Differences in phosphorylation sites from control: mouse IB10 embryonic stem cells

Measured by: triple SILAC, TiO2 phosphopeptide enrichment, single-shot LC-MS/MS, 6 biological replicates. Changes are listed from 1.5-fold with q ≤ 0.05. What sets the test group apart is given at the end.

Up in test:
- Arhgef11 T673 [UID200843]	9.6x
- Slc38a1 S52 Sodium-coupled neutral amino acid transporter 1 [UID124055]	2.1x
- Slc38a1 S56 Sodium-coupled neutral amino acid transporter 1 [UID124056]	2.1x
- L3mbtl3 S580 Lethal(3)malignant brain tumor-like protein 3 [UID107113]	2.1x
- Esrp1 S543 Epithelial splicing regulatory protein 1 [UID28032]	2x
- Nup133 T26 Nuclear pore complex protein Nup133 [UID136910]	1.9x
- Trp53bp1 S483 Tumor suppressor p53-binding protein 1 [UID78407]	1.9x
- Bnip3 S88 BCL2/adenovirus E1B 19 kDa protein-interacting protein 3 [UID75249]	1.8x
- Nup133 S27 Nuclear pore complex protein Nup133 [UID111749]	1.8x
- Eras S13 [UID98540]	1.8x
- Trp53bp1 S1377 [UID78402]	1.8x
- Eras S7 [UID27824]	1.8x
- Lad1 S328 Ladinin-1 [UID36405]	1.8x
- Trp53bp1 S716 Tumor suppressor p53-binding protein 1 [UID78379]	1.7x
- Trp53bp1 S719 Tumor suppressor p53-binding protein 1 [UID78380]	1.7x
- Trp53bp1 S763 Tumor suppressor p53-binding protein 1 [UID7644]	1.6x
- Trp53bp1 S1373 [UID78400]	1.6x
- Rhbdf2 S357 Inactive rhomboid protein 2 [UID121538]	1.6x
- Ahdc1 S1392 AT-hook DNA-binding motif-containing protein 1 [UID80553]	1.6x
- Nacc1 S174 Nucleus accumbens-associated protein 1 [UID110066]	1.6x
- Rad18 S103 E3 ubiquitin-protein ligase RAD18 [UID126869]	1.5x
- Rad18 S99 E3 ubiquitin-protein ligase RAD18 [UID126868]	1.5x
- Utf1 S128 Undifferentiated embryonic cell transcription factor 1 [UID49329]	1.5x
- Ctnnd1 T863 Catenin delta-1 [UID131980]	1.5x

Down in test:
- UID129751 T197 Ashwin	9.4x
- UID129752 T198 Ashwin	7.6x
- Sipa1l1 S1564 Signal-induced proliferation-associated 1-like protein 1 [UID52418]	7.1x
- Gm13889 T95 Uncharacterized protein C11orf96 homolog [UID57002]	5.8x
- Araf S186 Serine/threonine-protein kinase A-Raf [UID11096]	5.3x
- Zc3h11a S132 Zinc finger CCCH domain-containing protein 11A [UID49502]	5x
- Cep170 S1102 Centrosomal protein of 170 kDa [UID17925]	3.4x
- Gapvd1 S740 GTPase-activating protein and VPS9 domain-containing protein 1 [UID102805]	3.3x
- Gapvd1 S742 GTPase-activating protein and VPS9 domain-containing protein 1 [UID102806]	2.8x
- UID4356 S2	2.2x
- Ticrr S830 Treslin [UID51620]	2.1x
- Arhgap12 S211 [UID71979]	1.9x
- Acaca S79 Acetyl-CoA carboxylase 1 [UID9110]	1.8x
- UID75070 S2	1.8x
- Ncor1 S1482 Nuclear receptor corepressor 1 [UID24505]	1.8x
- Grb10 S387 Growth factor receptor-bound protein 10 [UID103712]	1.8x
- Grb10 S384 Growth factor receptor-bound protein 10 [UID103711]	1.8x
- UID4138 S203	1.7x
- Rbm25 S698 RNA-binding protein 25 [UID14313]	1.6x
- Psip1 S105 PC4 and SFRS1-interacting protein [UID78816]	1.6x
- Cobl S265 Protein cordon-bleu [UID19058]	1.6x
- Synrg S904 Synergin gamma [UID118808]	1.5x
- H2afx S121 Histone H2AX [UID33296]	1.5x
- Gata4 S405 Transcription factor GATA-4 [UID23884]	1.5x

What differed: 0.1 Gy X-rays vs unirradiated, 4 h after irradiation. Mouse IB10 embryonic stem cells received a low dose (0.1 Gy) of X-rays and were lysed 4 hours later. Irradiated and unirradiated cells were distinguished by SILAC labelling and combined before phosphopeptide enrichment, so each site is compared directly with unirradiated cells.

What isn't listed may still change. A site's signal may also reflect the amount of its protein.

Several 53BP1 sites and RAD18 S99/S103 remain moderately raised hours after the low dose. Among the sites that lose phosphorylation are Ashwin T197/T198 and A-Raf S186.